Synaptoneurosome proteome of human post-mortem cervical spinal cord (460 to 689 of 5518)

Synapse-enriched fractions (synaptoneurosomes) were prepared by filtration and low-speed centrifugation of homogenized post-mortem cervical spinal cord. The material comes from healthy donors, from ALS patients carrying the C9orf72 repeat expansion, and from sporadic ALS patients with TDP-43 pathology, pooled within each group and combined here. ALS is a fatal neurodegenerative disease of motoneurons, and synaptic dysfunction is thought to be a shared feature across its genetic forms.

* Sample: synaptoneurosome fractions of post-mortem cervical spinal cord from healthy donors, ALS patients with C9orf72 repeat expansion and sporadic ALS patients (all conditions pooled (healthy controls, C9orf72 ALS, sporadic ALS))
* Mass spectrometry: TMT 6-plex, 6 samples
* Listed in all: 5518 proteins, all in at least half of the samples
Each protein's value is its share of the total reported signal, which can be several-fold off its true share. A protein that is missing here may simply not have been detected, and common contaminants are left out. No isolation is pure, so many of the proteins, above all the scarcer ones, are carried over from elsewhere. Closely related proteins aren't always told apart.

460. Syntaxin-binding protein 3 (STXBP3); 0.033%, usual location: cytoplasm and cytosol
461. Apoptosis-inducing factor 1, mitochondrial (AIFM1); 0.033%, usual location: mitochondrion and cytoplasm
462. Glutathione reductase, mitochondrial (GSR); 0.033%, usual location: mitochondrion and cytoplasm
463. Large ribosomal subunit protein eL8 (RPL7A); 0.033%, usual location: cytoplasm
464. Enoyl-CoA hydratase, mitochondrial (ECHS1); 0.033%, usual location: mitochondrion
465. Dynamin-1-like protein (DNM1L); 0.033%, usual location: cytoplasm and cytosol
466. Nesprin-1 (SYNE1); 0.033%, usual location: nucleus and cytoplasm
467. Ubiquitin carboxyl-terminal hydrolase 9X (USP9X/USP9Y); 0.033%, usual location: cytoplasm and cytosol
468. Guanine nucleotide-binding protein G(s) subunit alpha isoforms short (GNAS); 0.033%, usual location: cell membrane
469. Perilipin-3 (PLIN3); 0.033%, usual location: lipid droplet and endosome membrane
470. Glycogen debranching enzyme (AGL); 0.033%, usual location: cytoplasm
471. Eukaryotic translation initiation factor 5A-1 (EIF5A/EIF5AL1); 0.033%, usual location: cytoplasm and nucleus
472. AP-2 complex subunit alpha-2 (AP2A2); 0.033%, usual location: cell membrane and membrane
473. Rho-related GTP-binding protein RhoB (RHOB); 0.033%, usual location: late endosome membrane and cell membrane
474. Serine/threonine-protein kinase DCLK1 (DCLK1); 0.033%
475. Ankyrin-1 (ANK1); 0.033%, usual location: cytoplasm and cytoskeleton
476. Lactoylglutathione lyase (GLO1); 0.032%
477. NADH dehydrogenase [ubiquinone] 1 subunit C2 (NDUFC2/NDUFC2-KCTD14); 0.032%, usual location: mitochondrion
478. T-complex protein 1 subunit zeta (CCT6A); 0.032%, usual location: cytoplasm
479. Thioredoxin-dependent peroxide reductase, mitochondrial (PRDX3); 0.032%, usual location: mitochondrion and cytoplasm
480. Large ribosomal subunit protein uL23 (RPL23A); 0.032%, usual location: cytoplasm and nucleus
481. Brevican core protein (BCAN); 0.032%, usual location: secreted and extracellular space
482. Glutathione S-transferase omega-1 (GSTO1); 0.032%, usual location: cytoplasm and cytosol
483. Long-chain-fatty-acid--CoA ligase 6 (ACSL6); 0.032%, usual location: mitochondrion and peroxisome
484. NADH dehydrogenase [ubiquinone] flavoprotein 1, mitochondrial (NDUFV1); 0.032%, usual location: mitochondrion
485. Plexin-B1 (PLXNB1); 0.032%, usual location: cell membrane and secreted
486. Vacuolar protein sorting-associated protein 4B (VPS4B); 0.032%, usual location: late endosome membrane
487. Cytochrome c oxidase subunit 2 (MT-CO2); 0.032%, usual location: mitochondrion
488. Immunoglobulin heavy constant gamma 1 (IGHG1); 0.032%, usual location: secreted and cell membrane
489. Advillin (AVIL); 0.032%, usual location: cytoplasm and cytoskeleton
490. Carnitine O-palmitoyltransferase 2, mitochondrial (CPT2); 0.032%, usual location: mitochondrion
491. Ras-related protein Rap-1A (RAP1A); 0.032%, usual location: cell membrane and cytoplasm
492. Bifunctional glutamate/proline--tRNA ligase (EPRS1); 0.031%, usual location: cytoplasm and cytosol
493. Peroxiredoxin-5, mitochondrial (PRDX5); 0.031%, usual location: mitochondrion and cytoplasm
494. Glutamine synthetase (GLUL); 0.031%, usual location: cytoplasm and cytosol
495. V-type proton ATPase subunit H (ATP6V1H); 0.031%, usual location: cytoplasmic vesicle and clathrin-coated vesicle membrane
496. Inactive phospholipase C-like protein 1 (PLCL1); 0.031%, usual location: cytoplasm
497. Synaptic vesicle membrane protein VAT-1 homolog-like (VAT1L); 0.031%
498. Mannose-6-phosphate isomerase (MPI); 0.031%, usual location: cytoplasm
499. Integrin alpha-V (ITGAV); 0.031%, usual location: cell membrane and cell junction
500. Ubiquitin thioesterase OTUB1 (OTUB1); 0.031%, usual location: cytoplasm
501. Plexin-B2 (PLXNB2); 0.031%, usual location: cell membrane
502. 3-hydroxyisobutyryl-CoA hydrolase, mitochondrial (HIBCH); 0.031%, usual location: mitochondrion
503. Tyrosine-protein phosphatase non-receptor type 11 (PTPN11); 0.031%, usual location: cytoplasm and nucleus
504. Phosphatidylinositol transfer protein alpha isoform (PITPNA); 0.031%, usual location: cytoplasm and nucleus
505. Succinate--CoA ligase [ADP-forming] subunit beta, mitochondrial (SUCLA2); 0.031%, usual location: mitochondrion
506. 14-3-3 protein gamma (YWHAG); 0.031%, usual location: cytoplasm and cytosol
507. Synaptojanin-1 (SYNJ1); 0.031%, usual location: cytoplasm and perinuclear region
508. Aldo-keto reductase family 1 member A1 (AKR1A1); 0.031%, usual location: cytoplasm and cytosol
509. Prosaposin (PSAP); 0.031%, usual location: lysosome and secreted
510. Dolichyl-diphosphooligosaccharide--protein glycosyltransferase subunit 1 (RPN1); 0.031%, usual location: endoplasmic reticulum and melanosome
511. Serpin B6 (SERPINB6); 0.031%, usual location: cytoplasm
512. Thioredoxin (TXN); 0.031%, usual location: nucleus and cytoplasm
513. A-type potassium channel modulatory protein DPP6 (DPP6); 0.031%, usual location: cell membrane
514. Dual specificity mitogen-activated protein kinase kinase 2 (MAP2K2); 0.031%, usual location: cytoplasm and membrane
515. Eukaryotic initiation factor 4A-I (EIF4A1); 0.031%, usual location: cytoplasm and perinuclear region
516. UDP-glucose:glycoprotein glucosyltransferase 1 (UGGT1); 0.03%, usual location: endoplasmic reticulum
517. ATP-binding cassette sub-family C member 4 (ABCC4); 0.03%, usual location: basolateral cell membrane and apical cell membrane
518. Microsomal glutathione S-transferase 1 (MGST1); 0.03%, usual location: endoplasmic reticulum and mitochondrion
519. 26S proteasome non-ATPase regulatory subunit 2 (PSMD2); 0.03%
520. UTP--glucose-1-phosphate uridylyltransferase (UGP2); 0.03%, usual location: cytoplasm
521. S-phase kinase-associated protein 1 (SKP1); 0.03%
522. Vacuolar protein sorting-associated protein 35 (VPS35); 0.03%, usual location: cytoplasm and membrane
523. Kinesin light chain 1 (KLC1); 0.03%, usual location: cell projection and growth cone
524. CD166 antigen (ALCAM); 0.03%, usual location: cell membrane and cell projection
525. Rap1 GTPase-GDP dissociation stimulator 1 (RAP1GDS1); 0.03%, usual location: cytoplasm and cytosol
526. Carnitine O-acetyltransferase (CRAT); 0.03%, usual location: endoplasmic reticulum and peroxisome
527. Coatomer subunit alpha (COPA); 0.03%, usual location: cytoplasm and Golgi
528. Methylcrotonoyl-CoA carboxylase beta chain, mitochondrial (MCCC2); 0.03%, usual location: mitochondrion
529. Histone H2B type 1-L (H2BC13/H2BC1); 0.029%, usual location: nucleus and chromosome
530. Prenylcysteine oxidase 1 (PCYOX1); 0.029%, usual location: lysosome
531. Catalase (CAT); 0.029%, usual location: peroxisome
532. Dihydrolipoyllysine-residue acetyltransferase component of pyruvate dehydrogenase complex, mitochondrial (DLAT); 0.029%, usual location: mitochondrion
533. Tubulin beta chain (TUBB); 0.029%, usual location: cytoplasm and cytoskeleton
534. V-type proton ATPase 116 kDa subunit a 1 (ATP6V0A1); 0.029%, usual location: cytoplasmic vesicle and clathrin-coated vesicle membrane
535. Isovaleryl-CoA dehydrogenase, mitochondrial (IVD); 0.029%, usual location: mitochondrion
536. FERM, ARHGEF and pleckstrin domain-containing protein 1 (FARP1); 0.029%, usual location: cell membrane and synapse
537. Acyl-coenzyme A thioesterase 13 (ACOT13); 0.029%, usual location: cytoplasm and cytosol
538. Myristoylated alanine-rich C-kinase substrate (MARCKS); 0.029%, usual location: cell membrane and cytoplasm
539. Auxilin (DNAJC6); 0.029%, usual location: cytoplasmic vesicle and clathrin-coated vesicle
540. Transforming protein RhoA (RHOA); 0.029%, usual location: cell membrane and cytoplasm
541. Isocitrate dehydrogenase [NADP] cytoplasmic (IDH1); 0.029%, usual location: cytoplasm and cytosol
542. Inorganic pyrophosphatase 2, mitochondrial (PPA2); 0.029%, usual location: mitochondrion
543. Large ribosomal subunit protein uL15 (RPL27A); 0.029%, usual location: cytoplasm
544. Heat shock protein 105 kDa (HSPH1); 0.029%, usual location: cytoplasm
545. Sodium/potassium-transporting ATPase subunit beta-2 (ATP1B2); 0.029%, usual location: cell membrane
546. Prelamin-A/C (LMNA); 0.029%, usual location: nucleus and nucleoplasm
547. Spectrin alpha chain, erythrocytic 1 (SPTA1); 0.029%, usual location: cytoplasm and cytoskeleton
548. Tropomyosin alpha-4 chain (TPM4); 0.029%, usual location: cytoplasm and cytoskeleton
549. Inverted formin-2 (INF2); 0.029%, usual location: cytoplasm and perinuclear region
550. ADP-ribosyl cyclase/cyclic ADP-ribose hydrolase 1 (CD38); 0.029%, usual location: cell surface and membrane
551. Nuclear migration protein nudC (NUDC); 0.029%, usual location: cytoplasm and cytoskeleton
552. P2X purinoceptor 7 (P2RX7); 0.029%, usual location: cell membrane
553. Adenylate kinase 4, mitochondrial (AK4); 0.029%, usual location: mitochondrion
554. Ubiquitin-like modifier-activating enzyme 6 (UBA6); 0.028%
555. Peripheral plasma membrane protein CASK (CASK); 0.028%, usual location: nucleus and cytoplasm
556. ATP synthase F(0) complex subunit e, mitochondrial (ATP5ME); 0.028%, usual location: mitochondrion
557. Bifunctional purine biosynthesis protein ATIC (ATIC); 0.028%, usual location: cytoplasm and cytosol
558. Tubulin polymerization-promoting protein (TPPP); 0.028%, usual location: Golgi and cytoplasm
559. Septin-5 (SEPTIN5); 0.028%, usual location: cytoplasm and cytoskeleton
560. Glutaminase kidney isoform, mitochondrial (GLS); 0.028%, usual location: mitochondrion and cytoplasm
561. Endophilin-A1 (SH3GL2); 0.028%, usual location: cytoplasm and membrane
562. NADP-dependent malic enzyme, mitochondrial (ME3); 0.028%, usual location: mitochondrion
563. Ras-related protein Rab-18 (RAB18); 0.028%, usual location: endoplasmic reticulum and Golgi
564. Kinesin-like protein KIF1A (KIF1A); 0.028%, usual location: cytoplasm and cytoskeleton
565. Inosine-5'-monophosphate dehydrogenase 2 (IMPDH2); 0.028%, usual location: cytoplasm and nucleus
566. Tryptophan--tRNA ligase, cytoplasmic (WARS1); 0.028%, usual location: cytoplasm
567. Myoferlin (MYOF); 0.028%, usual location: cell membrane and nucleus
568. NADH dehydrogenase [ubiquinone] 1 alpha subcomplex subunit 9, mitochondrial (NDUFA9); 0.028%, usual location: mitochondrion
569. Serum paraoxonase/arylesterase 2 (PON2); 0.027%, usual location: membrane
570. Voltage-dependent calcium channel subunit alpha-2/delta-1 (CACNA2D1); 0.027%, usual location: membrane and cell membrane
571. Cytochrome c oxidase subunit 6B1 (COX6B1); 0.027%, usual location: mitochondrion
572. Transcriptional activator protein Pur-alpha (PURA); 0.027%, usual location: nucleus
573. Immunoglobulin kappa constant (IGKC); 0.027%, usual location: secreted and cell membrane
574. Phosphoribosyl pyrophosphate synthase-associated protein 2 (PRPSAP2); 0.027%
575. Catenin delta-2 (CTNND2); 0.027%, usual location: nucleus and cell junction
576. WD repeat-containing protein 7 (WDR7); 0.027%
577. Superkiller complex protein 3 (SKIC3); 0.027%, usual location: cytoplasm and nucleus
578. Huntingtin-interacting protein 1-related protein (HIP1R); 0.027%, usual location: cytoplasm and perinuclear region
579. Hippocalcin-like protein 1 (HPCAL1); 0.027%, usual location: membrane
580. Vigilin (HDLBP); 0.027%, usual location: cytoplasm and nucleus
581. 26S proteasome non-ATPase regulatory subunit 3 (PSMD3); 0.027%
582. Large ribosomal subunit protein uL3 (RPL3); 0.027%, usual location: nucleus and nucleolus
583. L-xylulose reductase (DCXR); 0.027%, usual location: membrane
584. Isoleucine--tRNA ligase, mitochondrial (IARS2); 0.027%, usual location: mitochondrion
585. Staphylococcal nuclease domain-containing protein 1 (SND1); 0.027%, usual location: cytoplasm and nucleus
586. Small ribosomal subunit protein uS10 (RPS20); 0.027%, usual location: cytoplasm
587. Cytosolic acyl coenzyme A thioester hydrolase (ACOT7); 0.027%, usual location: cytoplasm and cytosol
588. 26S proteasome non-ATPase regulatory subunit 1 (PSMD1); 0.027%
589. Sorting nexin-2 (SNX2); 0.027%, usual location: early endosome membrane and cell projection
590. Peptidyl-prolyl cis-trans isomerase FKBP4 (FKBP4); 0.027%, usual location: cytoplasm and cytosol
591. ADP-ribosylation factor 1 (ARF1/ARF3); 0.027%, usual location: Golgi and synapse
592. STE20/SPS1-related proline-alanine-rich protein kinase (STK39); 0.027%, usual location: cytoplasm and nucleus
593. Wolframin (WFS1); 0.027%, usual location: endoplasmic reticulum and cytoplasmic vesicle
594. Heat shock 70 kDa protein 4L (HSPA4L); 0.027%, usual location: cytoplasm and nucleus
595. 1-phosphatidylinositol 4,5-bisphosphate phosphodiesterase delta-1 (PLCD1); 0.027%
596. Eukaryotic peptide chain release factor GTP-binding subunit ERF3A (GSPT1); 0.026%
597. Ribose-phosphate pyrophosphokinase 1 (PRPS1); 0.026%
598. Annexin A11 (ANXA11); 0.026%, usual location: cytoplasm and melanosome
599. Protein XRP2 (RP2); 0.026%, usual location: cell membrane and cell projection
600. Coatomer subunit beta (COPB1); 0.026%, usual location: cytoplasm and Golgi
601. Large ribosomal subunit protein uL1 (RPL10A); 0.026%, usual location: cytoplasm
602. Non-selective voltage-gated ion channel VDAC3 (VDAC3); 0.026%, usual location: mitochondrion and membrane
603. Extended synaptotagmin-1 (ESYT1); 0.026%, usual location: endoplasmic reticulum and cell membrane
604. Cadherin-2 (CDH2); 0.026%, usual location: cell membrane and sarcolemma
605. CLIP-associating protein 2 (CLASP2); 0.026%, usual location: cytoplasm and cytoskeleton
606. Small ribosomal subunit protein eS4, X isoform (RPS4X); 0.026%, usual location: cytoplasm and nucleus
607. Ras-related protein Rab-14 (RAB14); 0.026%, usual location: recycling endosome and early endosome membrane
608. Alpha-adducin (ADD1); 0.026%, usual location: cytoplasm and cytoskeleton
609. D-glutamate cyclase, mitochondrial (DGLUCY); 0.026%, usual location: mitochondrion
610. Disco-interacting protein 2 homolog B (DIP2B); 0.026%, usual location: cell projection and dendrite
611. Ras GTPase-activating-like protein IQGAP1 (IQGAP1); 0.026%, usual location: cell membrane and nucleus
612. Coronin-1C (CORO1C); 0.026%, usual location: cell membrane and cell projection
613. Exportin-2 (CSE1L); 0.026%, usual location: cytoplasm and nucleus
614. Shootin-1 (SHTN1); 0.026%, usual location: perikaryon and cell projection
615. Ras-related protein Rab-3A (RAB3A); 0.026%, usual location: cytoplasm and cytosol
616. Small ribosomal subunit protein eS17 (RPS17); 0.026%, usual location: cytoplasm and nucleus
617. Hydroxysteroid dehydrogenase-like protein 2 (HSDL2); 0.026%, usual location: peroxisome and mitochondrion
618. Cytochrome c oxidase subunit 5B, mitochondrial (COX5B); 0.026%, usual location: mitochondrion
619. DmX-like protein 2 (DMXL2); 0.026%, usual location: cytoplasmic vesicle and secretory vesicle
620. 2,4-dienoyl-CoA reductase [(3E)-enoyl-CoA-producing], mitochondrial (DECR1); 0.026%, usual location: mitochondrion
621. Cytochrome c1, heme protein, mitochondrial (CYC1); 0.025%, usual location: mitochondrion
622. Sideroflexin-1 (SFXN1); 0.025%, usual location: mitochondrion
623. Galectin-3-binding protein (LGALS3BP); 0.025%, usual location: secreted and extracellular space
624. Enolase-phosphatase E1 (ENOPH1); 0.025%, usual location: cytoplasm and nucleus
625. Vesicle-associated membrane protein 2 (VAMP2); 0.025%, usual location: cytoplasmic vesicle and secretory vesicle
626. Receptor expression-enhancing protein 5 (REEP5); 0.025%, usual location: endoplasmic reticulum and sarcoplasmic reticulum membrane
627. Small ribosomal subunit protein uS4 (RPS9); 0.025%, usual location: cytoplasm and nucleus
628. Succinate dehydrogenase [ubiquinone] flavoprotein subunit, mitochondrial (SDHA); 0.025%, usual location: mitochondrion
629. V-type proton ATPase subunit C 1 (ATP6V1C1); 0.025%, usual location: cytoplasmic vesicle and secretory vesicle
630. Protein RUFY3 (RUFY3); 0.025%, usual location: cytoplasm and endomembrane system
631. Small ribosomal subunit protein eS1 (RPS3A); 0.025%, usual location: cytoplasm and nucleus
632. NADH-cytochrome b5 reductase 1 (CYB5R1); 0.025%, usual location: membrane
633. ADP-ribosylation factor 4 (ARF4); 0.025%, usual location: Golgi and membrane
634. Heterogeneous nuclear ribonucleoprotein K (HNRNPK); 0.025%, usual location: cytoplasm and nucleus
635. DNA damage-binding protein 1 (DDB1); 0.025%, usual location: cytoplasm and nucleus
636. Cytoplasmic dynein 1 light intermediate chain 1 (DYNC1LI1); 0.025%, usual location: cytoplasm and chromosome
637. 5'-nucleotidase (NT5E); 0.025%, usual location: cell membrane
638. AP-3 complex subunit delta-1 (AP3D1); 0.025%, usual location: cytoplasm and Golgi
639. Eukaryotic translation initiation factor 3 subunit A (EIF3A); 0.025%, usual location: cytoplasm
640. Chloride intracellular channel protein 4 (CLIC4); 0.025%, usual location: cytoplasm and cytoskeleton
641. Beta-centractin (ACTR1B); 0.025%, usual location: cytoplasm and cytoskeleton
642. Propionyl-CoA carboxylase beta chain, mitochondrial (PCCB); 0.025%, usual location: mitochondrion
643. Ganglioside-induced differentiation-associated protein 1 (GDAP1); 0.025%, usual location: mitochondrion and cytoplasm
644. Guanine nucleotide-binding protein G(z) subunit alpha (GNAZ); 0.025%, usual location: membrane
645. Ras-related protein Rap-1b (RAP1B/RAP1BL); 0.025%, usual location: cell membrane and cytoplasm
646. Oligodendrocyte-myelin glycoprotein (OMG); 0.025%, usual location: cell membrane
647. Dynactin subunit 2 (DCTN2); 0.024%, usual location: cytoplasm and cytoskeleton
648. Protein S100-A6 (S100A6); 0.024%, usual location: nucleus and cytoplasm
649. 3-hydroxyacyl-CoA dehydrogenase type-2 (HSD17B10); 0.024%, usual location: mitochondrion
650. Importin-5 (IPO5); 0.024%, usual location: cytoplasm and nucleus
651. Succinate--CoA ligase [GDP-forming] subunit beta, mitochondrial (SUCLG2); 0.024%, usual location: mitochondrion
652. Dysferlin (DYSF); 0.024%, usual location: cell membrane and sarcolemma
653. Glucose-6-phosphate 1-dehydrogenase (G6PD); 0.024%, usual location: cytoplasm and cytosol
654. NADP-dependent malic enzyme (ME1); 0.024%, usual location: cytoplasm
655. Aldehyde dehydrogenase family 3 member A2 (ALDH3A2); 0.024%, usual location: microsome membrane and endoplasmic reticulum
656. Neuronal membrane glycoprotein M6-b (GPM6B); 0.024%, usual location: cell membrane
657. COP9 signalosome complex subunit 4 (COPS4); 0.024%, usual location: cytoplasm and nucleus
658. Cold shock domain-containing protein E1 (CSDE1); 0.024%, usual location: cytoplasm and stress granule
659. Coronin-2B (CORO2B); 0.024%, usual location: cytoplasm and cytoskeleton
660. Rho-related GTP-binding protein RhoG (RHOG); 0.024%, usual location: cell membrane
661. Lysosome membrane protein 2 (SCARB2); 0.024%, usual location: lysosome
662. Neuronal-specific septin-3 (SEPTIN3); 0.024%, usual location: cytoplasm and cytoskeleton
663. Serine/threonine-protein phosphatase 2A 56 kDa regulatory subunit delta isoform (PPP2R5D); 0.024%, usual location: cytoplasm and nucleus
664. Kinectin (KTN1); 0.024%, usual location: endoplasmic reticulum
665. Contactin-2 (CNTN2); 0.024%, usual location: cell membrane
666. Four and a half LIM domains protein 1 (FHL1); 0.024%, usual location: cytoplasm and nucleus
667. Acyl-coenzyme A thioesterase 1 (ACOT1/ACOT2); 0.024%, usual location: cytoplasm and cytosol
668. Myosin light chain kinase, smooth muscle (MYLK); 0.024%, usual location: cytoplasm and cell projection
669. E3 ubiquitin-protein ligase HUWE1 (HUWE1); 0.024%, usual location: cytoplasm and nucleus
670. Large ribosomal subunit protein uL10 (RPLP0/RPLP0P6); 0.024%, usual location: nucleus and cytoplasm
671. Catenin alpha-2 (CTNNA2); 0.024%, usual location: cell membrane and cytoplasm
672. Protein kinase C and casein kinase substrate in neurons protein 1 (PACSIN1); 0.024%, usual location: cytoplasm and cell projection
673. Na(+)/H(+) exchange regulatory cofactor NHE-RF2 (NHERF2); 0.023%, usual location: endomembrane system and nucleus
674. Integrin beta-1 (ITGB1); 0.023%, usual location: cell membrane and cell projection
675. NADH dehydrogenase [ubiquinone] iron-sulfur protein 5 (NDUFS5); 0.023%, usual location: mitochondrion
676. Carnosine synthase 1 (CARNS1); 0.023%
677. Serine--tRNA ligase, cytoplasmic (SARS1); 0.023%, usual location: cytoplasm and nucleus
678. Clathrin light chain A (CLTA); 0.023%, usual location: cytoplasmic vesicle membrane and membrane
679. Adenosine 5'-monophosphoramidase HINT1 (HINT1); 0.023%, usual location: cytoplasm and nucleus
680. COP9 signalosome complex subunit 2 (COPS2); 0.023%, usual location: cytoplasm and nucleus
681. Tyrosine-protein kinase Yes (YES1); 0.023%, usual location: cell membrane and cytoplasm
682. Rho GTPase-activating protein 1 (ARHGAP1); 0.023%, usual location: cytoplasm
683. Electron transfer flavoprotein-ubiquinone oxidoreductase, mitochondrial (ETFDH); 0.023%, usual location: mitochondrion
684. Thy-1 membrane glycoprotein (THY1); 0.023%, usual location: cell membrane
685. Myotubularin-related protein 5 (SBF1); 0.023%, usual location: cytoplasm and perinuclear region
686. Active breakpoint cluster region-related protein (ABR); 0.023%, usual location: cell projection and dendritic spine
687. Neural cell adhesion molecule L1 (L1CAM); 0.023%, usual location: cell membrane and cell projection
688. Syntaxin-binding protein 6 (STXBP6); 0.023%, usual location: cytoplasm and membrane
689. Antiviral innate immune response effector IFIT1 (IFIT1); 0.023%, usual location: cytoplasm